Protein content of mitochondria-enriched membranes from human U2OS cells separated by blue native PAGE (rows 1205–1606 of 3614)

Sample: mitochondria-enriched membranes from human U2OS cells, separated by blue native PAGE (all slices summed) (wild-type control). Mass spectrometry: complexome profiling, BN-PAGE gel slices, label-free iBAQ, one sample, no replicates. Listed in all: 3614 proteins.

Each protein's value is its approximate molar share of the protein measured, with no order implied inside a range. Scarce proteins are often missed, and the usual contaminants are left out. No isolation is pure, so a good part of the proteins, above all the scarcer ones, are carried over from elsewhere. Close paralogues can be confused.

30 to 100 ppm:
Symbol	Protein
AARS1	Alanine--tRNA ligase, cytoplasmic
AARS2	Alanine--tRNA ligase, mitochondrial
ACAT2	Acetyl-CoA acetyltransferase, cytosolic
ACO1	Cytoplasmic aconitate hydratase
ACP2	Lysosomal acid phosphatase
ACP6	Lysophosphatidic acid phosphatase type 6
ACSL1	Long-chain-fatty-acid--CoA ligase 1
ACSS3	Acyl-CoA synthetase short-chain family member 3, mitochondrial
ACTBL2	Beta-actin-like protein 2
AIMP1	Aminoacyl tRNA synthase complex-interacting multifunctional protein 1
AIMP2	Aminoacyl tRNA synthase complex-interacting multifunctional protein 2
AKR1A1	Aldo-keto reductase family 1 member A1
ALDH5A1	Succinate-semialdehyde dehydrogenase, mitochondrial
ALG2	Alpha-1,3/1,6-mannosyltransferase ALG2
ALG5	Dolichyl-phosphate beta-glucosyltransferase
ALYREF	THO complex subunit 4
ANO10	Anoctamin-10
ANO6	Anoctamin-6
ANP32B	Acidic leucine-rich nuclear phosphoprotein 32 family member B
ANP32E	Acidic leucine-rich nuclear phosphoprotein 32 family member E
ANXA7	Annexin A7
AP1B1	AP-1 complex subunit beta-1
AP1G1	AP-1 complex subunit gamma-1
AP1M1	AP-1 complex subunit mu-1
AP2A1	AP-2 complex subunit alpha-1
API5	Apoptosis inhibitor 5
APRT	Adenine phosphoribosyltransferase
ARF4	ADP-ribosylation factor 4
ARL6IP5	PRA1 family protein 3
ARPC5L	Actin-related protein 2/3 complex subunit 5-like protein
ATL2	Atlastin-2
ATP6V0D2	V-type proton ATPase subunit d 2
ATP6V1H	V-type proton ATPase subunit H
ATPAF2	ATP synthase mitochondrial F1 complex assembly factor 2
AUP1	Lipid droplet-regulating VLDL assembly factor AUP1
BAIAP2	BAR/IMD domain-containing adapter protein 2
BAIAP2L1	BAR/IMD domain-containing adapter protein 2-like 1
BCKDHA	2-oxoisovalerate dehydrogenase subunit alpha, mitochondrial
BLVRB	Flavin reductase (NADPH)
BPNT2	Golgi-resident adenosine 3',5'-bisphosphate 3'-phosphatase
C2orf72	Uncharacterized protein C2orf72
CAB39	Calcium-binding protein 39
CAD	Multifunctional protein CAD
CAND1	Cullin-associated NEDD8-dissociated protein 1
CANT1	Soluble calcium-activated nucleotidase 1
CAPN1	Calpain-1 catalytic subunit
CAPRIN1	Caprin-1
CCDC134	Coiled-coil domain-containing protein 134
CCDC47	PAT complex subunit CCDC47
CD109	CD109 antigen
CD2AP	CD2-associated protein
CDK5RAP1	Mitochondrial tRNA methylthiotransferase CDK5RAP1
CDK5RAP3	CDK5 regulatory subunit-associated protein 3
CHCHD2/CHCHD2P9	Coiled-coil-helix-coiled-coil-helix domain-containing protein 2
CHMP6	Charged multivesicular body protein 6
CHMP7	Charged multivesicular body protein 7
CKAP5	Cytoskeleton-associated protein 5
CLPTM1	Putative lipid scramblase CLPTM1
CLPTM1L	Lipid scramblase CLPTM1L
CMPK1	UMP-CMP kinase
CNOT9	CCR4-NOT transcription complex subunit 9
COPS8	COP9 signalosome complex subunit 8
COQ3	Ubiquinone biosynthesis O-methyltransferase, mitochondrial
COQ5	2-methoxy-6-polyprenyl-1,4-benzoquinol methylase, mitochondrial
COQ6	Ubiquinone biosynthesis monooxygenase COQ6, mitochondrial
COX17	Cytochrome c oxidase copper chaperone
CPA4	Carboxypeptidase A4
CPNE3	Copine-3
CPS1	Carbamoyl-phosphate synthase [ammonia], mitochondrial
CPSF6	Cleavage and polyadenylation specificity factor subunit 6
CRIP2	Cysteine-rich protein 2
CSE1L	Exportin-2
CSNK2A1/CSNK2A3	Casein kinase II subunit alpha
CSPG4	Chondroitin sulfate proteoglycan 4
CSRP2	Cysteine and glycine-rich protein 2
CTNNA2	Catenin alpha-2
CTPS1	CTP synthase 1
CTSL	Procathepsin L
DARS1	Aspartate--tRNA ligase, cytoplasmic
DCBLD2	Discoidin, CUB and LCCL domain-containing protein 2
DCTN1	Dynactin subunit 1
DCXR	L-xylulose reductase
DDB1	DNA damage-binding protein 1
DDT/DDTL	D-dopachrome decarboxylase
DDX5	Probable ATP-dependent RNA helicase DDX5
DEGS1	Sphingolipid delta(4)-desaturase DES1
DHX30	ATP-dependent RNA helicase DHX30
DLG1	Disks large homolog 1
DNAJB11	DnaJ homolog subfamily B member 11
DOLPP1	Dolichyldiphosphatase 1
DPAGT1	UDP-N-acetylglucosamine--dolichyl-phosphate N-acetylglucosaminephosphotransferase
DRG1	Developmentally-regulated GTP-binding protein 1
DSG2	Desmoglein-2
DUSP3	Dual specificity protein phosphatase 3
EARS2	Nondiscriminating glutamyl-tRNA synthetase EARS2, mitochondrial
EDIL3	EGF-like repeat and discoidin I-like domain-containing protein 3
EEA1	Early endosome antigen 1
EFHD2	EF-hand domain-containing protein D2
EGFR	Epidermal growth factor receptor
EIF2A	Eukaryotic translation initiation factor 2A
EIF2S1	Eukaryotic translation initiation factor 2 subunit 1
EIF3A	Eukaryotic translation initiation factor 3 subunit A
EIF3C/EIF3CL	Eukaryotic translation initiation factor 3 subunit C
EIF3E	Eukaryotic translation initiation factor 3 subunit E
EIF3G	Eukaryotic translation initiation factor 3 subunit G
EIF3H	Eukaryotic translation initiation factor 3 subunit H
EIF3K	Eukaryotic translation initiation factor 3 subunit K
EIF4A3	Eukaryotic initiation factor 4A-III
EIF4E	Eukaryotic translation initiation factor 4E
EIF4G1	Eukaryotic translation initiation factor 4 gamma 1
ELOVL5	Very long chain fatty acid elongase 5
ENAH	Protein enabled homolog
ENO2	Gamma-enolase
ENPP4	Bis(5'-adenosyl)-triphosphatase ENPP4
EPS15L1	Epidermal growth factor receptor substrate 15-like 1
ERAP1	Endoplasmic reticulum aminopeptidase 1
ETF1	Eukaryotic peptide chain release factor subunit 1
ETFDH	Electron transfer flavoprotein-ubiquinone oxidoreductase, mitochondrial
EXOG	Nuclease EXOG, mitochondrial
EXTL2	Exostosin-like 2
FAM50A	Protein FAM50A
FAS	Tumor necrosis factor receptor superfamily member 6
FECH	Ferrochelatase, mitochondrial
FER	Tyrosine-protein kinase Fer
FHOD1	FH1/FH2 domain-containing protein 1
FKBP1A	Peptidyl-prolyl cis-trans isomerase FKBP1A
FLAD1	FAD synthase
FOXRED1	FAD-dependent oxidoreductase domain-containing protein 1
FUBP1	Far upstream element-binding protein 1
FUNDC2	FUN14 domain-containing protein 2
GALNS	N-acetylgalactosamine-6-sulfatase
GART	Trifunctional purine biosynthetic protein adenosine-3
GHITM	Growth hormone-inducible transmembrane protein
GLA	Alpha-galactosidase A
GLIPR2	Golgi-associated plant pathogenesis-related protein 1
GLO1	Lactoylglutathione lyase
GOLGA4	Golgin subfamily A member 4
GOLGB1	Golgin subfamily B member 1
GOSR1	Golgi SNAP receptor complex member 1
GOSR2	Golgi SNAP receptor complex member 2
GSK3B	Glycogen synthase kinase-3 beta
GSTO1	Glutathione S-transferase omega-1
GTF3C5	General transcription factor 3C polypeptide 5
GTPBP10	GTP-binding protein 10
GXYLT1	Glucoside xylosyltransferase 1
HCCS	Holocytochrome c-type synthase
HDAC1	Histone deacetylase 1
HINT1	Adenosine 5'-monophosphoramidase HINT1
HLA-C	HLA class I histocompatibility antigen, C alpha chain
HLA-G	HLA class I histocompatibility antigen, alpha chain G
HMGB2	High mobility group protein B2
HNRNPA3	Heterogeneous nuclear ribonucleoprotein A3
HNRNPC	Heterogeneous nuclear ribonucleoproteins C1/C2
HRAS	GTPase HRas
HSD17B11	Estradiol 17-beta-dehydrogenase 11
HSPA13	Heat shock 70 kDa protein 13
IARS1	Isoleucine--tRNA ligase, cytoplasmic
ILVBL	2-hydroxyacyl-CoA lyase 2
ISOC1	Isochorismatase domain-containing protein 1
ITGA5	Integrin alpha-5
ITGB4	Integrin beta-4
KLC2	Kinesin light chain 2
KPNA4	Importin subunit alpha-3
KYAT3	Kynurenine--oxoglutarate transaminase 3
LAMC1	Laminin subunit gamma-1
LANCL1	Glutathione S-transferase LANCL1
LARP4	La-related protein 4
LASP1	LIM and SH3 domain protein 1
LCLAT1	Lysocardiolipin acyltransferase 1
LIMS1	LIM and senescent cell antigen-like-containing domain protein 1
LIPA	Lysosomal acid lipase/cholesteryl ester hydrolase
LLGL1	Lethal(2) giant larvae protein homolog 1
LMAN2L	VIP36-like protein
LMNA	Prelamin-A/C
LRRC20	Leucine-rich repeat-containing protein 20
LZTFL1	Leucine zipper transcription factor-like protein 1
MAGED2	Melanoma-associated antigen D2
MAPRE1	Microtubule-associated protein RP/EB family member 1
MATR3	Matrin-3
MAVS	Mitochondrial antiviral-signaling protein
MCM7	DNA replication licensing factor MCM7
MEAK7	MTOR-associated protein MEAK7
MELTF	Melanotransferrin
METAP1D	Methionine aminopeptidase 1D, mitochondrial
MIEF1	Mitochondrial ribosome and complex I assembly factor AltMIEF1
MIPEP	Mitochondrial intermediate peptidase
MPZL1	Myelin protein zero-like protein 1
MRC2	C-type mannose receptor 2
MRPL51	Large ribosomal subunit protein mL51
MRPL54	Large ribosomal subunit protein mL54
MRPS15	Small ribosomal subunit protein uS15m
MRPS18C	Small ribosomal subunit protein bS18m
MRPS31	Small ribosomal subunit protein mS31
MSRA	Mitochondrial peptide methionine sulfoxide reductase
MT-ATP8	ATP synthase F(0) complex subunit 8
MTCH1	Mitochondrial carrier homolog 1
MTFR1L	Mitochondrial fission regulator 1-like
MTHFD1L	Monofunctional C1-tetrahydrofolate synthase, mitochondrial
MTHFS	5-formyltetrahydrofolate cyclo-ligase
MYO1B	Unconventional myosin-Ib
NAGA	Alpha-N-acetylgalactosaminidase
NAPG	Gamma-soluble NSF attachment protein
NCS1	Neuronal calcium sensor 1
NDUFA7	NADH dehydrogenase [ubiquinone] 1 alpha subcomplex subunit 7
NDUFAB1	Acyl carrier protein, mitochondrial
NDUFAF1	Complex I intermediate-associated protein 30, mitochondrial
NDUFAF5	Arginine-hydroxylase NDUFAF5, mitochondrial
NFU1	NFU1 iron-sulfur cluster scaffold homolog, mitochondrial
NIBAN2	Protein Niban 2
NIF3L1	NIF3-like protein 1
NNMT	Nicotinamide N-methyltransferase
NOA1	Nitric oxide-associated protein 1
NPEPPS	Puromycin-sensitive aminopeptidase
NPM1	Nucleophosmin
NQO1	NAD(P)H dehydrogenase [quinone] 1
NSUN4	5-cytosine rRNA methyltransferase NSUN4
NT5C3A	Cytosolic 5'-nucleotidase 3A
NT5DC3	5'-nucleotidase domain-containing protein 3
NUBPL	Iron-sulfur cluster transfer protein NUBPL
NUCB1	Nucleobindin-1
NUDT1	Oxidized purine nucleoside triphosphate hydrolase
NUDT5	ADP-sugar pyrophosphatase
NUDT9	ADP-ribose pyrophosphatase, mitochondrial
ORMDL1/ORMDL2	ORM1-like protein 1
OSBPL10	Oxysterol-binding protein-related protein 10
OXA1L	Mitochondrial inner membrane protein OXA1L
P3H3	Prolyl 3-hydroxylase 3
PA2G4	Proliferation-associated protein 2G4
PAFAH1B2	Platelet-activating factor acetylhydrolase IB subunit alpha2
PARS2	Probable proline--tRNA ligase, mitochondrial
PDAP1	28 kDa heat- and acid-stable phosphoprotein
PDCD6	Programmed cell death protein 6
PDXK	Pyridoxal kinase
PEX14	Peroxisomal membrane protein PEX14
PFDN4	Prefoldin subunit 4
PFDN5	Prefoldin subunit 5
PFN2	Profilin-2
PIGK	GPI-anchor transamidase
PIGT	GPI-anchor transamidase component PIGT
PIK3R1/PIK3R3	Phosphatidylinositol 3-kinase regulatory subunit alpha
PITPNB	Phosphatidylinositol transfer protein beta isoform
PLA2G15	Lysosomal phospholipase A and acyltransferase
PLBD2	Putative phospholipase B-like 2
PLCD1	1-phosphatidylinositol 4,5-bisphosphate phosphodiesterase delta-1
PLPP2	Phospholipid phosphatase 2
PLSCR1	Phospholipid scramblase 1
PLSCR3	Phospholipid scramblase 3
PNP	Purine nucleoside phosphorylase
PNPLA4	Patatin-like phospholipase domain-containing protein 4
PPFIBP1	Liprin-beta-1
PPP1CC	Serine/threonine-protein phosphatase PP1-gamma catalytic subunit
PPP2CA/PPP2CB	Serine/threonine-protein phosphatase 2A catalytic subunit alpha isoform
PPP2R5E	Serine/threonine-protein phosphatase 2A 56 kDa regulatory subunit epsilon isoform
PPP3CA/PPP3CB	Protein phosphatase 3 catalytic subunit alpha
PRKAG1	5'-AMP-activated protein kinase subunit gamma-1
PRKAR2A	cAMP-dependent protein kinase type II-alpha regulatory subunit
PRMT1	Protein arginine N-methyltransferase 1
PRORP	Mitochondrial ribonuclease P catalytic subunit
PRR4	Proline-rich protein 4
PRRC1	Protein PRRC1
PSMA1	Proteasome subunit alpha type-1
PSMB6	Proteasome subunit beta type-6
PSMC1	26S proteasome regulatory subunit 4
PSMC2	26S proteasome regulatory subunit 7
PSMC3	26S proteasome regulatory subunit 6A
PSMC4	26S proteasome regulatory subunit 6B
PSMC5	26S proteasome regulatory subunit 8
PSMD2	26S proteasome non-ATPase regulatory subunit 2
PSMD3	26S proteasome non-ATPase regulatory subunit 3
PSMD6	26S proteasome non-ATPase regulatory subunit 6
PSMD7	26S proteasome non-ATPase regulatory subunit 7
PSMD8	26S proteasome non-ATPase regulatory subunit 8
PTPMT1	Phosphatidylglycerophosphatase and protein-tyrosine phosphatase 1
PTPRF	Receptor-type tyrosine-protein phosphatase F
PURA	Transcriptional activator protein Pur-alpha
QARS1	Glutamine--tRNA ligase
QSOX2	Sulfhydryl oxidase 2
RAB23	Ras-related protein Rab-23
RAB27A	Ras-related protein Rab-27A
RAB3B	Ras-related protein Rab-3B
RAB9A	Ras-related protein Rab-9A
RAP1B/RAP1BL	Ras-related protein Rap-1b
RARS1	Arginine--tRNA ligase, cytoplasmic
RBM8A	RNA-binding protein 8A
RCN2	Reticulocalbin-2
RDH14	Retinol dehydrogenase 14
REEP5	Receptor expression-enhancing protein 5
REEP6	Receptor expression-enhancing protein 6
RER1	Protein RER1
RIDA	2-iminobutanoate/2-iminopropanoate deaminase
RNASET2	Ribonuclease T2
RNMT	mRNA cap guanine-N(7) methyltransferase
ROCK1	Rho-associated protein kinase 1
RPA3	Replication protein A 14 kDa subunit
RPL10A	Large ribosomal subunit protein uL1
RPL17	Large ribosomal subunit protein uL22
RPL18	Large ribosomal subunit protein eL18
RPL24	Large ribosomal subunit protein eL24
RPL27A	Large ribosomal subunit protein uL15
RPS21	Small ribosomal subunit protein eS21
RPS27	Small ribosomal subunit protein eS27
RSPRY1	RING finger and SPRY domain-containing protein 1
RUVBL2	RuvB-like 2
S100A3	Protein S100-A3
SARS1	Serine--tRNA ligase, cytoplasmic
SCARB1	Scavenger receptor class B member 1
SDC1	Syndecan-1
SEC23A	Protein transport protein Sec23A
SEC31A	Protein transport protein Sec31A
SEL1L	Protein sel-1 homolog 1
SFN	14-3-3 protein sigma
SFXN4	Sideroflexin-4
SH3GLB1	Endophilin-B1
SLC12A4	Solute carrier family 12 member 4
SLC12A7	Solute carrier family 12 member 7
SLC20A1	Sodium-dependent phosphate transporter 1
SLC22A5	Organic cation/carnitine transporter 2
SLC25A15	Mitochondrial ornithine transporter 1
SLC27A4	Long-chain fatty acid transport protein 4
SLC29A1	Equilibrative nucleoside transporter 1
SLC30A7	Zinc transporter 7
SLC43A3	Equilibrative nucleobase transporter 1
SLC52A2	Solute carrier family 52, riboflavin transporter, member 2
SLC7A1	High affinity cationic amino acid transporter 1
SMIM20	Small integral membrane protein 20
SND1	Staphylococcal nuclease domain-containing protein 1
SNRPD3	Small nuclear ribonucleoprotein Sm D3
SNX2	Sorting nexin-2
SNX3	Sorting nexin-3
SPARC	SPARC
SPATA20	Spermatogenesis-associated protein 20
SPNS1	Protein spinster homolog 1
SPRYD4	SPRY domain-containing protein 4
SPTLC1	Serine palmitoyltransferase 1
SPTLC2	Serine palmitoyltransferase 2
SQLE	Squalene monooxygenase
SSB	Lupus La protein
STAM2	Signal transducing adapter molecule 2
STARD3NL	STARD3 N-terminal-like protein
STAT1	Signal transducer and activator of transcription 1-alpha/beta
STAU1	Double-stranded RNA-binding protein Staufen homolog 1
STRN3	Striatin-3
STX12	Syntaxin-12
STX8	Syntaxin-8
STXBP1	Syntaxin-binding protein 1
SUPV3L1	ATP-dependent RNA helicase SUPV3L1, mitochondrial
SURF1	Surfeit locus protein 1
SYNGR1	Synaptogyrin-1
SYNGR2	Synaptogyrin-2
TAGLN	Transgelin
TARS1	Threonine--tRNA ligase 1, cytoplasmic
TARS2	Threonine--tRNA ligase, mitochondrial
TBCA	Tubulin-specific chaperone A
TCIRG1	V-type proton ATPase 116 kDa subunit a 3
TECR	Very-long-chain enoyl-CoA reductase
TFAM	Transcription factor A, mitochondrial
TFB1M	Dimethyladenosine transferase 1, mitochondrial
THNSL1	Threonine synthase-like 1
TIMM17A	Mitochondrial import inner membrane translocase subunit Tim17-A
TIMM8B	Mitochondrial import inner membrane translocase subunit Tim8 B
TMED1	Transmembrane emp24 domain-containing protein 1
TMEM126B	Complex I assembly factor TMEM126B, mitochondrial
TMUB2	Transmembrane and ubiquitin-like domain-containing protein 2
TMX3	Protein disulfide-isomerase TMX3
TP53I3	Quinone oxidoreductase PIG3
TRABD	TraB domain-containing protein
TRIM25	E3 ubiquitin/ISG15 ligase TRIM25
TRMT112	Multifunctional methyltransferase subunit TRM112-like protein
TSG101	Tumor susceptibility gene 101 protein
TSPYL5	Testis-specific Y-encoded-like protein 5
TUBA1C	Tubulin alpha-1C chain
TUBA3D/TUBA3C/TUBA3E	Tubulin alpha-3D chain
TWF1	Twinfilin-1
TXNDC12	Thioredoxin domain-containing protein 12
TXNDC17	Thioredoxin domain-containing protein 17
U2AF2	Splicing factor U2AF 65 kDa subunit
UBAP2L	Ubiquitin-associated protein 2-like
UBE2K	Ubiquitin-conjugating enzyme E2 K
UBE2V1	Ubiquitin-conjugating enzyme E2 variant 1
UBQLN1	Ubiquilin-1
UBQLN2	Ubiquilin-2
UFC1	Ubiquitin-fold modifier-conjugating enzyme 1
UFSP2	Ufm1-specific protease 2
UMPS	Uridine 5'-monophosphate synthase
USP5	Ubiquitin carboxyl-terminal hydrolase 5
VAMP8	Vesicle-associated membrane protein 8
VASP	Vasodilator-stimulated phosphoprotein
VPS16	Vacuolar protein sorting-associated protein 16 homolog
VPS25	Vacuolar protein-sorting-associated protein 25
VPS29	Vacuolar protein sorting-associated protein 29
VPS45	Vacuolar protein sorting-associated protein 45
WBP11	WW domain-binding protein 11
WDR77	Methylosome protein WDR77
XPNPEP3	Xaa-Pro aminopeptidase 3
XPO1	Exportin-1
XRN2	5'-3' exoribonuclease 2
YWHAH	14-3-3 protein eta
ZC3H15	Zinc finger CCCH domain-containing protein 15
ZFPL1	Zinc finger protein-like 1
ZG16B	Pancreatic adenocarcinoma up-regulated factor
ZW10	Centromere/kinetochore protein zw10 homolog
ZYX	Zyxin